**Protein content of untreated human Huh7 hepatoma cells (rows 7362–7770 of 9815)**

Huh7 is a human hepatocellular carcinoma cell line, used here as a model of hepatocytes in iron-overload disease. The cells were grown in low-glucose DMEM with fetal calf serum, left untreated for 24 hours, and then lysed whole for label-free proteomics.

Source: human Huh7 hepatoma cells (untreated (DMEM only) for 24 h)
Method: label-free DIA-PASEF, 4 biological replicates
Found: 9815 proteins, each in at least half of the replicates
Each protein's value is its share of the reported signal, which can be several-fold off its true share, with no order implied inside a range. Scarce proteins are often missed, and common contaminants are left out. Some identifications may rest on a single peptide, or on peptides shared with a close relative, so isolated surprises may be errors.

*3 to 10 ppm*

| symbol | name |
| --- | --- |
| ABHD5 | 1-acylglycerol-3-phosphate O-acyltransferase ABHD5 |
| AFF3 | AF4/FMR2 family member 3 |
| AKR1C3 | Aldo-keto reductase family 1 member C3 |
| ALKBH7 | Alpha-ketoglutarate-dependent dioxygenase alkB homolog 7, mitochondrial |
| AMDHD1 | Probable imidazolonepropionase |
| ANKRD1 | Ankyrin repeat domain-containing protein 1 |
| ANKRD27 | Ankyrin repeat domain-containing protein 27 |
| ANKRD39 | Ankyrin repeat domain-containing protein 39 |
| AP1AR | AP-1 complex-associated regulatory protein |
| AP5B1 | AP-5 complex subunit beta-1 |
| ARFRP1 | ADP-ribosylation factor-related protein 1 |
| ARG1 | Arginase-1 |
| ARHGAP27 | Rho GTPase-activating protein 27 |
| ARHGEF16 | Rho guanine nucleotide exchange factor 16 |
| ARHGEF26 | Rho guanine nucleotide exchange factor 26 |
| ARHGEF39 | Rho guanine nucleotide exchange factor 39 |
| ARL14EP | ARL14 effector protein |
| ARMCX2 | Armadillo repeat-containing X-linked protein 2 |
| ARSD | Arylsulfatase D |
| ARSK | Arylsulfatase K |
| ASAP2 | Arf-GAP with SH3 domain, ANK repeat and PH domain-containing protein 2 |
| ATF3 | Cyclic AMP-dependent transcription factor ATF-3 |
| ATL1 | Atlastin-1 |
| ATP23 | Mitochondrial inner membrane protease ATP23 homolog |
| ATP6V0C | V-type proton ATPase 16 kDa proteolipid subunit c |
| B4GALT6 | Beta-1,4-galactosyltransferase 6 |
| B9D2 | B9 domain-containing protein 2 |
| BARD1 | BRCA1-associated RING domain protein 1 |
| BCAS3 | BCAS3 microtubule associated cell migration factor |
| BCL6 | B-cell lymphoma 6 protein |
| BHLHA15 | Class A basic helix-loop-helix protein 15 |
| BHMT2 | S-methylmethionine--homocysteine S-methyltransferase BHMT2 |
| BICRA | BRD4-interacting chromatin-remodeling complex-associated protein |
| BMP1 | Bone morphogenetic protein 1 |
| BMPR2 | Bone morphogenetic protein receptor type-2 |
| BRCA2 | Breast cancer type 2 susceptibility protein |
| BSCL2 | Seipin |
| C18orf21 | UPF0711 protein C18orf21 |
| C2CD2 | C2 domain-containing protein 2 |
| C2orf68 | UPF0561 protein C2orf68 |
| CADPS2 | Calcium-dependent secretion activator 2 |
| CAMKK2 | Calcium/calmodulin-dependent protein kinase kinase 2 |
| CAMLG | Guided entry of tail-anchored proteins factor CAMLG |
| CARD19 | Caspase recruitment domain-containing protein 19 |
| CCDC28A | Coiled-coil domain-containing protein 28A |
| CCDC80 | Coiled-coil domain-containing protein 80 |
| CCNDBP1 | Cyclin-D1-binding protein 1 |
| CCPG1 | Cell cycle progression protein 1 |
| CDC42EP2 | Cdc42 effector protein 2 |
| CDCA7L | Cell division cycle-associated 7-like protein |
| CDK10 | Cyclin-dependent kinase 10 |
| CDS1 | Phosphatidate cytidylyltransferase 1 |
| CDT1 | DNA replication factor Cdt1 |
| CENPH | Centromere protein H |
| CENPI | Centromere protein I |
| CEP20 | Centrosomal protein 20 |
| CHD3 | Chromodomain-helicase-DNA-binding protein 3 |
| CHN1 | N-chimaerin |
| CLEC16A | Protein CLEC16A |
| CLSPN | Claspin |
| COQ7 | NADPH-dependent 3-demethoxyubiquinone 3-hydroxylase, mitochondrial |
| COX10 | Protoheme IX farnesyltransferase, mitochondrial |
| COX14 | Cytochrome c oxidase assembly protein COX14 |
| CPB2 | Carboxypeptidase B2 |
| CPN1 | Carboxypeptidase N catalytic chain |
| CPTP | Ceramide-1-phosphate transfer protein |
| CRABP2 | Cellular retinoic acid-binding protein 2 |
| CRB2 | Protein crumbs homolog 2 |
| CREB3L3 | Cyclic AMP-responsive element-binding protein 3-like protein 3 |
| CYHR1 | Cysteine and histidine-rich protein 1 |
| CYP26B1 | Cytochrome P450 26B1 |
| CYTH1 | Cytohesin-1 |
| DCAF10 | DDB1- and CUL4-associated factor 10 |
| DCAF6 | DDB1- and CUL4-associated factor 6 |
| DENND2A | DENN domain-containing protein 2A |
| DFFB | DNA fragmentation factor subunit beta |
| DIP2C | Disco-interacting protein 2 homolog C |
| DKK3 | Dickkopf-related protein 3 |
| DLC1 | Rho GTPase-activating protein 7 |
| DMGDH | Dimethylglycine dehydrogenase, mitochondrial |
| DNAJB5 | DnaJ homolog subfamily B member 5 |
| DOLK | Dolichol kinase |
| DPY19L4 | Probable C-mannosyltransferase DPY19L4 |
| DUSP1 | Dual specificity protein phosphatase 1 |
| DXO | Decapping and exoribonuclease protein |
| ECHDC3 | Enoyl-CoA hydratase domain-containing protein 3, mitochondrial |
| EDEM1 | ER degradation-enhancing alpha-mannosidase-like protein 1 |
| EIF4E3 | Eukaryotic translation initiation factor 4E type 3 |
| EIF5A2 | Eukaryotic translation initiation factor 5A-2 |
| ELL2 | RNA polymerase II elongation factor ELL2 |
| ENPEP | Glutamyl aminopeptidase |
| ERBB3 | Receptor tyrosine-protein kinase erbB-3 |
| ERCC8 | DNA excision repair protein ERCC-8 |
| ERICH1 | Glutamate-rich protein 1 |
| ERN1 | Serine/threonine-protein kinase/endoribonuclease IRE1 |
| ESPL1 | Separin |
| ETV4 | ETS translocation variant 4 |
| EVPL | Envoplakin |
| EXTL3 | Exostosin-like 3 |
| F7 | Coagulation factor VII |
| FAM111B | Serine protease FAM111B |
| FAM118A | Protein FAM118A |
| FAM13A | Protein FAM13A |
| FAM199X | Protein FAM199X |
| FAM3A | Protein FAM3A |
| FAM53C | Protein FAM53C |
| FAM83G | Protein FAM83G |
| FAM89A | Protein FAM89A |
| FBXL20 | F-box/LRR-repeat protein 20 |
| FBXO11 | F-box only protein 11 |
| FBXO9 | F-box only protein 9 |
| FBXW8 | F-box/WD repeat-containing protein 8 |
| FBXW9 | F-box/WD repeat-containing protein 9 |
| FIZ1 | Flt3-interacting zinc finger protein 1 |
| FRMD3 | FERM domain-containing protein 3 |
| FUT11 | GDP-fucose protein O-fucosyltransferase 4 |
| GALNT13 | Polypeptide N-acetylgalactosaminyltransferase 13 |
| GARRE1 | Granule associated Rac and RHOG effector protein 1 |
| GATAD1 | GATA zinc finger domain-containing protein 1 |
| GATD1 | Glutamine amidotransferase-like class 1 domain-containing protein 1 |
| GDAP2 | Ganglioside-induced differentiation-associated protein 2 |
| GEN1 | Flap endonuclease GEN homolog 1 |
| GINM1 | Glycoprotein integral membrane protein 1 |
| GIPC2 | PDZ domain-containing protein GIPC2 |
| GJB1 | Gap junction beta-1 protein |
| GNG4 | Guanine nucleotide-binding protein G(I)/G(S)/G(O) subunit gamma-4 |
| GPBP1 | Vasculin |
| GPC4 | Glypican-4 |
| GPRC5B | G-protein coupled receptor family C group 5 member B |
| GRB7 | Growth factor receptor-bound protein 7 |
| GTPBP2 | GTP-binding protein 2 |
| H2BC5 | Histone H2B type 1-D |
| HASPIN | Serine/threonine-protein kinase haspin |
| HELB | DNA helicase B |
| HES1 | Transcription factor HES-1 |
| HRG | Histidine-rich glycoprotein |
| HSD17B8 | (3R)-3-hydroxyacyl-CoA dehydrogenase |
| HTRA1 | Serine protease HTRA1 |
| ICE2 | Little elongation complex subunit 2 |
| ID3 | DNA-binding protein inhibitor ID-3 |
| IFI30 | Gamma-interferon-inducible lysosomal thiol reductase |
| IFT88 | Intraflagellar transport protein 88 homolog |
| IL32 | Interleukin-32 |
| INPP5J | Phosphatidylinositol 4,5-bisphosphate 5-phosphatase A |
| INSIG1 | Insulin-induced gene 1 protein |
| INSIG2 | Insulin-induced gene 2 protein |
| INTS12 | Integrator complex subunit 12 |
| IRAK2 | Interleukin-1 receptor-associated kinase-like 2 |
| IRF9 | Interferon regulatory factor 9 |
| ISL2 | Insulin gene enhancer protein ISL-2 |
| ITFG2 | KICSTOR complex protein ITFG2 |
| JCAD | Junctional cadherin 5-associated protein |
| JUNB | Transcription factor JunB |
| KBTBD7 | Kelch repeat and BTB domain-containing protein 7 |
| KCTD10 | BTB/POZ domain-containing adapter for CUL3-mediated RhoA degradation protein 3 |
| KCTD15 | BTB/POZ domain-containing protein KCTD15 |
| KIAA0930 | Uncharacterized protein KIAA0930 |
| KIAA1549 | UPF0606 protein KIAA1549 |
| KIRREL1 | Kin of IRRE-like protein 1 |
| KLF16 | Krueppel-like factor 16 |
| KLHL11 | Kelch-like protein 11 |
| KLHL2 | Kelch-like protein 2 |
| KLHL20 | Kelch-like protein 20 |
| KLHL8 | Kelch-like protein 8 |
| LAMTOR3 | Ragulator complex protein LAMTOR3 |
| LAPTM4A | Lysosomal-associated transmembrane protein 4A |
| LCN2 | Neutrophil gelatinase-associated lipocalin |
| LECT2 | Leukocyte cell-derived chemotaxin-2 |
| LETMD1 | LETM1 domain-containing protein 1 |
| LIMK1 | LIM domain kinase 1 |
| LOX | Protein-lysine 6-oxidase |
| LRR1 | Leucine-rich repeat protein 1 |
| LRRC42 | Leucine-rich repeat-containing protein 42 |
| LRRC8C | Volume-regulated anion channel subunit LRRC8C |
| LSAMP | Limbic system-associated membrane protein |
| MAP3K8 | Mitogen-activated protein kinase kinase kinase 8 |
| MARCHF7 | E3 ubiquitin-protein ligase MARCHF7 |
| MAT1A | S-adenosylmethionine synthase isoform type-1 |
| MAZ | Myc-associated zinc finger protein |
| MBLAC1 | Metallo-beta-lactamase domain-containing protein 1 |
| MEIS1 | Homeobox protein Meis1 |
| METTL2A | tRNA N(3)-cytidine methyltransferase METTL2A |
| MFAP3 | Microfibril-associated glycoprotein 3 |
| MFSD14A | Hippocampus abundant transcript 1 protein |
| MFSD5 | Molybdate-anion transporter |
| MIS18A | Protein Mis18-alpha |
| MKRN1 | E3 ubiquitin-protein ligase makorin-1 |
| MNT | Max-binding protein MNT |
| MOB3A | MOB kinase activator 3A |
| MOXD1 | DBH-like monooxygenase protein 1 |
| MTERF1 | Transcription termination factor 1, mitochondrial |
| MTFR2 | Mitochondrial fission regulator 2 |
| MYO19 | Unconventional myosin-XIX |
| NAB1 | NGFI-A-binding protein 1 |
| NADK | NAD kinase |
| NATD1 | Protein NATD1 |
| NCBP2AS2 | Protein NCBP2AS2 |
| NDUFA1 | NADH dehydrogenase [ubiquinone] 1 alpha subcomplex subunit 1 |
| NFIA | Nuclear factor 1 A-type |
| NFKBIE | NF-kappa-B inhibitor epsilon |
| NHEJ1 | Non-homologous end-joining factor 1 |
| NOCT | Nocturnin |
| NPPB | Natriuretic peptides B |
| NPR1 | Atrial natriuretic peptide receptor 1 |
| NR2F1 | COUP transcription factor 1 |
| NRDE2 | Nuclear exosome regulator NRDE2 |
| ODC1 | Ornithine decarboxylase |
| OGFOD3 | 2-oxoglutarate and iron-dependent oxygenase domain-containing protein 3 |
| OPA3 | Optic atrophy 3 protein |
| OR51I2 | Olfactory receptor 51I2 |
| PABIR2 | PABIR family member 2 |
| PAQR7 | Membrane progestin receptor alpha |
| PAQR9 | Membrane progestin receptor epsilon |
| PARP4 | Protein mono-ADP-ribosyltransferase PARP4 |
| PATJ | InaD-like protein |
| PBX2 | Pre-B-cell leukemia transcription factor 2 |
| PCDHB13 | Protocadherin beta-13 |
| PCDHB3 | Protocadherin beta-3 |
| PCDHGB1 | Protocadherin gamma-B1 |
| PCNT | Pericentrin |
| PCSK9 | Proprotein convertase subtilisin/kexin type 9 |
| PCTP | Phosphatidylcholine transfer protein |
| PDE4A | 3',5'-cyclic-AMP phosphodiesterase 4A |
| PEDS1 | Plasmanylethanolamine desaturase 1 |
| PET117 | Protein PET117 homolog, mitochondrial |
| PHAF1 | Phagosome assembly factor 1 |
| PHF1 | PHD finger protein 1 |
| PHF19 | PHD finger protein 19 |
| PHLDB3 | Pleckstrin homology-like domain family B member 3 |
| PHLPP2 | PH domain leucine-rich repeat-containing protein phosphatase 2 |
| PICK1 | PRKCA-binding protein |
| PID1 | PTB-containing, cubilin and LRP1-interacting protein |
| PITPNM2 | Membrane-associated phosphatidylinositol transfer protein 2 |
| PKIG | cAMP-dependent protein kinase inhibitor gamma |
| PKN3 | Serine/threonine-protein kinase N3 |
| PLEKHA7 | Pleckstrin homology domain-containing family A member 7 |
| PLEKHA8 | Pleckstrin homology domain-containing family A member 8 |
| PLEKHF2 | Pleckstrin homology domain-containing family F member 2 |
| PLEKHH2 | Pleckstrin homology domain-containing family H member 2 |
| PNMA8A | Paraneoplastic antigen-like protein 8A |
| PODXL2 | Podocalyxin-like protein 2 |
| POLH | DNA polymerase eta |
| POLR1F | DNA-directed RNA polymerase I subunit RPA43 |
| POLR3K | DNA-directed RNA polymerase III subunit RPC10 |
| PPIAL4A | Peptidyl-prolyl cis-trans isomerase A-like 4A |
| PPIH | Peptidyl-prolyl cis-trans isomerase H |
| PPP1R35 | Protein phosphatase 1 regulatory subunit 35 |
| PPTC7 | Protein phosphatase PTC7 homolog |
| PRTG | Protogenin |
| PTDSS2 | Phosphatidylserine synthase 2 |
| PTGES3L | Putative protein PTGES3L |
| PTGR3 | Prostaglandin reductase 3 |
| PTPRJ | Receptor-type tyrosine-protein phosphatase eta |
| PTRH1 | Peptidyl-tRNA hydrolase |
| PWWP2A | PWWP domain-containing protein 2A |
| PYURF | Protein preY, mitochondrial |
| RAB28 | Ras-related protein Rab-28 |
| RAB5IF | GEL complex subunit OPTI |
| RAD54L2 | Helicase ARIP4 |
| RASA2 | Ras GTPase-activating protein 2 |
| RASSF4 | Ras association domain-containing protein 4 |
| RBM18 | Probable RNA-binding protein 18 |
| RBM41 | RNA-binding protein 41 |
| RFX5 | DNA-binding protein RFX5 |
| RHOD | Rho-related GTP-binding protein RhoD |
| RMI1 | RecQ-mediated genome instability protein 1 |
| RNF10 | E3 ubiquitin-protein ligase RNF10 |
| RNF121 | E3 ubiquitin ligase RNF121 |
| RNF4 | E3 ubiquitin-protein ligase RNF4 |
| RNF41 | E3 ubiquitin-protein ligase NRDP1 |
| RNPC3 | RNA-binding region-containing protein 3 |
| RPS10P5 | Putative ribosomal protein eS10-like |
| RPUSD4 | Pseudouridylate synthase RPUSD4, mitochondrial |
| RRAGA | Ras-related GTP-binding protein A |
| RRN3 | RNA polymerase I-specific transcription initiation factor RRN3 |
| RSBN1L | Lysine-specific demethylase RSBN1L |
| RTP4 | Receptor-transporting protein 4 |
| RXRB | Retinoic acid receptor RXR-beta |
| S100A12 | Protein S100-A12 |
| SAMD4A | Protein Smaug homolog 1 |
| SASH1 | SAM and SH3 domain-containing protein 1 |
| SAYSD1 | SAYSvFN domain-containing protein 1 |
| SCN9A | Sodium channel protein type 9 subunit alpha |
| SEC61A2 | Protein transport protein Sec61 subunit alpha isoform 2 |
| SELENOP | Selenoprotein P |
| SENP7 | Sentrin-specific protease 7 |
| SETMAR | Histone-lysine N-methyltransferase SETMAR |
| SFR1 | Swi5-dependent recombination DNA repair protein 1 homolog |
| SGMS1 | Phosphatidylcholine:ceramide cholinephosphotransferase 1 |
| SGPP1 | Sphingosine-1-phosphate phosphatase 1 |
| SH2B1 | SH2B adapter protein 1 |
| SHQ1 | Protein SHQ1 homolog |
| SHROOM1 | Protein Shroom1 |
| SIAH1 | E3 ubiquitin-protein ligase SIAH1 |
| SIDT2 | SID1 transmembrane family member 2 |
| SIK1 | Serine/threonine-protein kinase SIK1 |
| SINHCAF | SIN3-HDAC complex-associated factor |
| SIRT1 | NAD-dependent protein deacetylase sirtuin-1 |
| SIRT7 | NAD-dependent protein deacetylase sirtuin-7 |
| SLC1A1 | Excitatory amino acid transporter 3 |
| SLC25A32 | Solute carrier family 25 member 32 |
| SLC26A1 | Sulfate anion transporter 1 |
| SLC26A11 | Sodium-independent sulfate anion transporter |
| SLC30A5 | Proton-coupled zinc antiporter SLC30A5 |
| SLC35E3 | Solute carrier family 35 member E3 |
| SLC36A1 | Proton-coupled amino acid transporter 1 |
| SLC41A3 | Solute carrier family 41 member 3 |
| SLC43A2 | Large neutral amino acids transporter small subunit 4 |
| SLC7A1 | High affinity cationic amino acid transporter 1 |
| SMAD3 | Mothers against decapentaplegic homolog 3 |
| SMAD5 | Mothers against decapentaplegic homolog 5 |
| SNAPC1 | snRNA-activating protein complex subunit 1 |
| SNAPC3 | snRNA-activating protein complex subunit 3 |
| SNAPC5 | snRNA-activating protein complex subunit 5 |
| SNTG1 | Gamma-1-syntrophin |
| SNX21 | Sorting nexin-21 |
| SOBP | Sine oculis-binding protein homolog |
| SOX5 | Transcription factor SOX-5 |
| SPIRE1 | Protein spire homolog 1 |
| SPOCK2 | Testican-2 |
| SPP2 | Secreted phosphoprotein 24 |
| SPRY2 | Protein sprouty homolog 2 |
| SS18 | Protein SSXT |
| STC2 | Stanniocalcin-2 |
| STRADA | STE20-related kinase adapter protein alpha |
| STS | Steryl-sulfatase |
| SUDS3 | Sin3 histone deacetylase corepressor complex component SDS3 |
| SULT1C2 | Sulfotransferase 1C2 |
| SUV39H2 | Histone-lysine N-methyltransferase SUV39H2 |
| SWSAP1 | ATPase SWSAP1 |
| SYNJ1 | Synaptojanin-1 |
| TAF9B | Transcription initiation factor TFIID subunit 9B |
| TAOK2 | Serine/threonine-protein kinase TAO2 |
| TARS3 | Threonine--tRNA ligase 2, cytoplasmic |
| TASP1 | Threonine aspartase 1 |
| TBC1D12 | TBC1 domain family member 12 |
| TBP | TATA-box-binding protein |
| TCEAL5/TCEAL6/TCEAL3 | Transcription elongation factor A protein-like 5 |
| TECPR2 | Tectonin beta-propeller repeat-containing protein 2 |
| TENT5A | Terminal nucleotidyltransferase 5A |
| TERF1 | Telomeric repeat-binding factor 1 |
| TFAP4 | Transcription factor AP-4 |
| TGFB2 | Transforming growth factor beta-2 proprotein |
| THRB | Thyroid hormone receptor beta |
| TIMM17A | Mitochondrial import inner membrane translocase subunit Tim17-A |
| TIMP1 | Metalloproteinase inhibitor 1 |
| TMEM102 | Transmembrane protein 102 |
| TMEM120B | Transmembrane protein 120B |
| TMEM167B | Protein kish-B |
| TMEM176B | Transmembrane protein 176B |
| TMEM267 | Transmembrane protein 267 |
| TMTC4 | Protein O-mannosyl-transferase TMTC4 |
| TNFAIP3 | Tumor necrosis factor alpha-induced protein 3 |
| TP53I11 | Tumor protein p53-inducible protein 11 |
| TRAF3IP1 | TRAF3-interacting protein 1 |
| TRAF7 | E3 ubiquitin-protein ligase TRAF7 |
| TRAPPC11 | Trafficking protein particle complex subunit 11 |
| TRAPPC14 | Trafficking protein particle complex subunit 14 |
| TRIM21 | E3 ubiquitin-protein ligase TRIM21 |
| TRIM4 | E3 ubiquitin-protein ligase TRIM4 |
| TRMT61B | tRNA (adenine(58)-N(1))-methyltransferase, mitochondrial |
| TSC22D3 | TSC22 domain family protein 3 |
| TTC39C | Tetratricopeptide repeat protein 39C |
| TTLL4 | Tubulin monoglutamylase TTLL4 |
| TXNL4B | Thioredoxin-like protein 4B |
| TYRO3 | Tyrosine-protein kinase receptor TYRO3 |
| UBOX5 | RING finger protein 37 |
| UBXN2B | UBX domain-containing protein 2B |
| UGT2A3 | UDP-glucuronosyltransferase 2A3 |
| UNC119 | Protein unc-119 homolog A |
| UNK | RING finger protein unkempt homolog |
| USF2 | Upstream stimulatory factor 2 |
| USH1C | Harmonin |
| USP38 | Ubiquitin carboxyl-terminal hydrolase 38 |
| USP46 | Ubiquitin carboxyl-terminal hydrolase 46 |
| USP53 | Ubiquitin carboxyl-terminal hydrolase 53 |
| USP6NL | USP6 N-terminal-like protein |
| VNN2 | Pantetheine hydrolase VNN2 |
| VPS41 | Vacuolar protein sorting-associated protein 41 homolog |
| VPS9D1 | VPS9 domain-containing protein 1 |
| WASHC2C | WASH complex subunit 2C |
| WBP2 | WW domain-binding protein 2 |
| WDR25 | WD repeat-containing protein 25 |
| WDSUB1 | WD repeat, SAM and U-box domain-containing protein 1 |
| WIPF1 | WAS/WASL-interacting protein family member 1 |
| WWC1 | Protein KIBRA |
| XPR1 | Solute carrier family 53 member 1 |
| YJU2B | Probable splicing factor YJU2B |
| ZBTB2 | Zinc finger and BTB domain-containing protein 2 |
| ZBTB33 | Transcriptional regulator Kaiso |
| ZBTB7A | Zinc finger and BTB domain-containing protein 7A |
| ZDHHC14 | Palmitoyltransferase ZDHHC14 |
| ZDHHC18 | Palmitoyltransferase ZDHHC18 |
| ZFAND5 | AN1-type zinc finger protein 5 |
| ZFP36L1 | mRNA decay activator protein ZFP36L1 |
| ZFYVE27 | Protrudin |
| ZNF106 | Zinc finger protein 106 |
| ZNF184 | Zinc finger protein 184 |
| ZNF22 | Zinc finger protein 22 |
| ZNF282 | Zinc finger protein 282 |
| ZNF362 | Zinc finger protein 362 |
| ZNF430 | Zinc finger protein 430 |
| ZNF668 | Zinc finger protein 668 |
| ZNF724 | Zinc finger protein 724 |
| ZNF787 | Zinc finger protein 787 |
| ZNF841 | Zinc finger protein 841 |
| ZNF883 | Zinc finger protein 883 |
| ZNG1B | Zinc-regulated GTPase metalloprotein activator 1B |
| ZZZ3 | ZZ-type zinc finger-containing protein 3 |